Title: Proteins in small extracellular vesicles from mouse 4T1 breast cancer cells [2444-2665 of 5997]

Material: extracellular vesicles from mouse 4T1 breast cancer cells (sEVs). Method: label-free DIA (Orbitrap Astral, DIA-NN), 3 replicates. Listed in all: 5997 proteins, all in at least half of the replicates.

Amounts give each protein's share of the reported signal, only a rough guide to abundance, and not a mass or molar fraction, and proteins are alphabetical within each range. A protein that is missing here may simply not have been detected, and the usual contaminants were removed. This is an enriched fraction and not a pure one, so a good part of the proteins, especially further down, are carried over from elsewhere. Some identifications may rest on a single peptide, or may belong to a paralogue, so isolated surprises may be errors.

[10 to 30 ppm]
Aak1: annotated in: cell membrane and membrane; Abcf2; Abl2: annotated in: cytoplasm and cytoskeleton; Abraxas2: annotated in: cytoplasm and nucleus; Acin1: annotated in: nucleus and nucleoplasm; Ackr3: annotated in: cell membrane and early endosome; Acta1: annotated in: cytoplasm and cytoskeleton; Actr10: annotated in: cytoplasm and cytoskeleton; Adprh; Agfg1: annotated in: nucleus and cytoplasmic vesicle; Ahcyl2: annotated in: cytoplasm and microsome; Alad: annotated in: cytoplasm and cytosol; Alg5: annotated in: endoplasmic reticulum; Ampd2; Aplp2: annotated in: cell membrane and nucleus.
Arhgap35: annotated in: cytoplasm and cytoskeleton; Arhgdib: annotated in: cytoplasm and cytosol; Arhgef12: annotated in: cytoplasm and membrane; Asap1: annotated in: cytoplasm and membrane; Asl; Atg3: annotated in: cytoplasm; Atp6v0a2: annotated in: cell membrane and endosome membrane; Atp6v1c1: annotated in: cytoplasmic vesicle and secretory vesicle; Atp6v1f: annotated in: cytoplasmic vesicle and secretory vesicle; Atp8b2: annotated in: cell membrane and endoplasmic reticulum; Atrx: annotated in: nucleus and chromosome; B3galt4: annotated in: Golgi; Bcar1: annotated in: cell junction and focal adhesion; Casp8: annotated in: cytoplasm and nucleus; Cbx5: annotated in: nucleus and chromosome.
Ccz1: annotated in: lysosome; Cd99l2: annotated in: cell membrane and cell junction; Celf1: annotated in: nucleus and cytoplasm; Cfap20: annotated in: nucleus and cytoplasm; Cisd2: annotated in: endoplasmic reticulum and mitochondrion; Cit: annotated in: cytoplasm; Cmas: annotated in: nucleus; Cmtm7: annotated in: membrane; Cnksr3: annotated in: cytoplasm and apical cell membrane; Cnot9: annotated in: nucleus and cytoplasm; Cog4: annotated in: cytoplasm and cytosol; Cog8: annotated in: Golgi; Col4a1: annotated in: secreted and extracellular space; Coq6: annotated in: mitochondrion and Golgi; Cpa1: annotated in: secreted.
Crat: annotated in: endoplasmic reticulum and peroxisome; Ctc1: annotated in: nucleus and chromosome; Ctdsp2: annotated in: nucleus; Cul4a; Cycs: annotated in: mitochondrion; Dab2: annotated in: cytoplasmic vesicle and clathrin-coated vesicle membrane; Dctn3: annotated in: cytoplasm and cytoskeleton; Dctn4: annotated in: cytoplasm and cytoskeleton; Dcun1d1: annotated in: nucleus and cytoplasm; Ddr1: annotated in: cell membrane; Ddx27: annotated in: nucleus and nucleolus; Ddx47: annotated in: nucleus and nucleolus; Deptor: annotated in: lysosome; Dhx8: annotated in: nucleus; Dimt1: annotated in: nucleus and nucleoplasm.
Dmxl1; Dock1: annotated in: cytoplasm and membrane; Dtx2: annotated in: cytoplasm and nucleus; Eif2ak3: annotated in: endoplasmic reticulum; Eif2b1: annotated in: cytoplasm and cytosol; Eif2b4: annotated in: cytoplasm and cytosol; Ephx1: annotated in: microsome membrane and endoplasmic reticulum; Eps15: annotated in: cytoplasm and cell membrane; Ermp1: annotated in: endoplasmic reticulum; Exoc1: annotated in: midbody and midbody ring; Exoc5: annotated in: cytoplasm and midbody; Fam168b: annotated in: cytoplasm and perinuclear region; Fam91a1: annotated in: Golgi and cytoplasmic vesicle; Fh: annotated in: mitochondrion and cytoplasm; Fhod1: annotated in: cytoplasm and cytosol.
Fkrp: annotated in: Golgi and secreted; Fnbp1l: annotated in: cytoplasm and cytoskeleton; Fuca1: annotated in: lysosome; Fxyd5: annotated in: cell membrane and basolateral cell membrane; Galnt7: annotated in: Golgi; Gatad2a: annotated in: nucleus and chromosome; Gclc; Gdpd2: annotated in: cell membrane and cytoplasm; Git2; Gjb4: annotated in: cell membrane and cell junction; Gsdmd: annotated in: cytoplasm and cytosol; Gtf2i: annotated in: cytoplasm and nucleus; Gtpbp1: annotated in: cytoplasm; Hdac6: annotated in: cytoplasm and cytoskeleton; Hnrnpul1: annotated in: nucleus.
Hs2st1: annotated in: Golgi; Hspbp1; Inava: annotated in: nucleus and cytoplasm; Ipo11: annotated in: cytoplasm and nucleus; Itsn2: annotated in: cytoplasm; Kank2: annotated in: cytoplasm and mitochondrion; Klhdc4; Lgals9: annotated in: cytoplasm and nucleus; Lig1: annotated in: nucleus; Lman2l: annotated in: endoplasmic reticulum and Golgi; Lmbrd1: annotated in: endoplasmic reticulum and lysosome; Lyar: annotated in: nucleus and nucleolus; Macf1: annotated in: cytoplasm and cytoskeleton; Mal2: annotated in: cell membrane and apical cell membrane; Man1a1: annotated in: Golgi.
Map3k2: annotated in: cytoplasm and nucleus; Masp1: annotated in: secreted; Mblac2: annotated in: endoplasmic reticulum and cell membrane; Med24: annotated in: nucleus; Meltf: annotated in: cell membrane; Micall1: annotated in: recycling endosome membrane and late endosome membrane; Mmp15: annotated in: membrane; Mospd2: annotated in: endoplasmic reticulum; Mpdu1: annotated in: membrane; Mtdh: annotated in: endoplasmic reticulum and nucleus; Myd88: annotated in: cytoplasm and nucleus; Naa10: annotated in: cytoplasm and nucleus; Nae1: annotated in: cell membrane; Nagk; Nectin1: annotated in: cell membrane and cell junction.
Neurl3: annotated in: cytoplasm; Nhp2: annotated in: nucleus and nucleolus; Nln: annotated in: mitochondrion and cytoplasm; Npnt: annotated in: secreted and extracellular space; Nucb2: annotated in: cytoplasm and perikaryon; Nup43: annotated in: chromosome and centromere; Nup85: annotated in: nucleus and nuclear pore complex; Osbpl3: annotated in: endoplasmic reticulum and cytoplasm; P2rx7: annotated in: cell membrane; Padi2: annotated in: cytoplasm; Pald1: annotated in: cytoplasm and cytosol; Parp9: annotated in: cytoplasm and cytosol; Pdcd4: annotated in: nucleus and cytoplasm; Pdcd5; Pdcl: annotated in: cell projection and cilium.
Pdcl3: annotated in: cytoplasm and perinuclear region; Pdxp: annotated in: cytoplasm and cytosol; Peli1: annotated in: chromosome; Pfdn6; Pgm2: annotated in: cytoplasm and cytosol; Pgrmc2: annotated in: membrane and nucleus; Piezo1: annotated in: endoplasmic reticulum and cell membrane; Pikfyve: annotated in: endosome membrane and early endosome membrane; Plch1: annotated in: cytoplasm and membrane; Plekha7: annotated in: cell junction and adherens junction; Pold2: annotated in: nucleus; Polr2j: annotated in: nucleus; Polrmt: annotated in: mitochondrion; Ppp2r5a: annotated in: cytoplasm and nucleus; Ppp4r3a: annotated in: cytoplasm and cytoskeleton.
Praf2: annotated in: endosome membrane; Prkar2b: annotated in: cytoplasm and cell membrane; Prune1: annotated in: cytoplasm and nucleus; Psmg3; Pspc1: annotated in: nucleus and nucleolus; Puf60: annotated in: nucleus; Pwp1: annotated in: nucleus and nucleolus; Pxk: annotated in: cytoplasm and cell membrane; Rabggtb; Rae1: annotated in: cytoplasm and nucleus; Ranbp2: annotated in: nucleus and nuclear pore complex; Rap1gds1: annotated in: cytoplasm and cytosol; Rb1cc1: annotated in: nucleus and cytoplasm; Rbm12: annotated in: nucleus; Rbm25: annotated in: nucleus and cytoplasm.
Rbm3: annotated in: nucleus and cytoplasm; Rfc5: annotated in: nucleus; Rgs19: annotated in: membrane; Rin1: annotated in: cytoplasm and membrane; Rmnd5a: annotated in: nucleus and nucleoplasm; Rnf11: annotated in: early endosome and recycling endosome; Rpp25l: annotated in: nucleus; Rps6ka1: annotated in: nucleus and cytoplasm; Rrm2: annotated in: cytoplasm and nucleus; Rrp9: annotated in: nucleus and nucleolus; Rwdd1; S100a13: annotated in: cytoplasm and secreted; Sacm1l: annotated in: endoplasmic reticulum and Golgi; Scamp2: annotated in: Golgi and recycling endosome membrane; Sestd1.
Sf1: annotated in: nucleus; Shtn1: annotated in: perikaryon and cell projection; Skic2: annotated in: nucleus and cytoplasm; Slc4a2: annotated in: apical cell membrane and basolateral cell membrane; Smarcb1: annotated in: nucleus; Smn1: annotated in: nucleus and gem; Smu1: annotated in: cytoplasm and nucleus; Snx1: annotated in: endosome membrane and Golgi; Spag9: annotated in: cytoplasm and perinuclear region; Spg21: annotated in: cytoplasm; Sppl2a: annotated in: late endosome membrane and lysosome; Srpk1: annotated in: cytoplasm and nucleus; Stk39: annotated in: cytoplasm and nucleus; Stt3a: annotated in: endoplasmic reticulum; Tab1: annotated in: cytoplasm and cytosol.
Tatdn1: annotated in: nucleus; Tbc1d10b: annotated in: cytoplasm; Tbrg4: annotated in: mitochondrion; Tcerg1: annotated in: nucleus; Timm10b: annotated in: mitochondrion; Tmem106a: annotated in: cell membrane; Tmem63a: annotated in: lysosome and early endosome membrane; Tmx3: annotated in: endoplasmic reticulum; Tnfrsf22: annotated in: cell membrane and secreted; Tnfrsf23: annotated in: cell membrane; Tpr: annotated in: nucleus and nuclear pore complex; Trappc3: annotated in: Golgi and endoplasmic reticulum; Trappc4: annotated in: postsynaptic cell membrane and Golgi; Trim25: annotated in: cytoplasm and stress granule; Trpm4: annotated in: cell membrane and endoplasmic reticulum.
Tubal3: annotated in: cytoplasm and cytoskeleton; Ube2c; Ube2e3: annotated in: nucleus and cytoplasm; Ube3c; Uckl1: annotated in: cytoplasm and nucleus; Unc13d: annotated in: cytoplasm and membrane; Vps26b: annotated in: cytoplasm and membrane; Wdr5: annotated in: nucleus; Wipf2: annotated in: cytoplasm and cytoskeleton; Wipi2: annotated in: preautophagosomal structure membrane; Xpo4: annotated in: cytoplasm and nucleus; Zdhhc13: annotated in: Golgi and cytoplasmic vesicle membrane.